== rplQ, Large ribosomal subunit protein bL17 in Akkermansia muciniphila ==

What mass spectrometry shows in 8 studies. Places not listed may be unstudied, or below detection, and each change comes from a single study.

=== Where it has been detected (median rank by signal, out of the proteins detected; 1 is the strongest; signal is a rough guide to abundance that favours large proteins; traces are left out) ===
cultured cells | no. 98 of 1400 (6 studies, 15 to 550)
feces (Mus musculus with Bacteroides caecimuris with Akkermansia muciniphila) | no. 1100 of 3900 (1 study)

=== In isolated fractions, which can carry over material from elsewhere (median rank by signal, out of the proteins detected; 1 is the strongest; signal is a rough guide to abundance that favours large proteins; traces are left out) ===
cultured cells, extracellular vesicles | no. 110 of 1400 (2 studies, 30 to 200)
cultured cells, EV-free supernatant | no. 220 of 1000 (1 study)

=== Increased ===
added Akkermansia muciniphila vs Bacteroides caecimuris alone, in control mice, in feces of gnotobiotic mice colonized with Bacteroides caecimuris: quantified only in wild type, +Akkermansia (n=6)
added Akkermansia muciniphila vs Bacteroides caecimuris alone, in Hsp60-deleted mice, in feces of gnotobiotic mice colonized with Bacteroides caecimuris: quantified only in Hsp60 deletion, +Akkermansia (n=6)